Title: LDBPK_231280 (Scavenger mRNA decapping enzyme C-term binding/HIT domain containing protein, putative) in Leishmania donovani

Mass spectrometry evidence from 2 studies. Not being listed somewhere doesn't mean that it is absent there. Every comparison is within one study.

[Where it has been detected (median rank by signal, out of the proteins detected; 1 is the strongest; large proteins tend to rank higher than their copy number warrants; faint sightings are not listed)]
• axenic amastigotes — rank 890 of 2500 (1 study)
• cultured cells — rank 2200 of 5600 (1 study)

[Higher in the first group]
• Leishmania donovani ornithine decarboxylase deletion (del-odc) promastigotes | 48 h putrescine starvation vs putrescine-supplemented 0 h | 1.4× (n=3)